# Proline-rich 12 (Prr12), Rattus norvegicus

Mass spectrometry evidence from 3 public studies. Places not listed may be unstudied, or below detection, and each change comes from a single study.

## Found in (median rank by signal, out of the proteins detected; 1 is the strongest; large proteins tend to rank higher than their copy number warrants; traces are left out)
R28 cells; no. 2000 of 4200 (1 study)
heart primordium; no. 3500 of 7200 (1 study)
primitive heart tube; no. 4500 of 7100 (1 study)
INS-1E cells; no. 6500 of 10000 (1 study)

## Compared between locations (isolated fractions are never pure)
membrane fraction vs total lysate [Rattus norvegicus INS-1E cells]: 2.2-fold higher (n=3)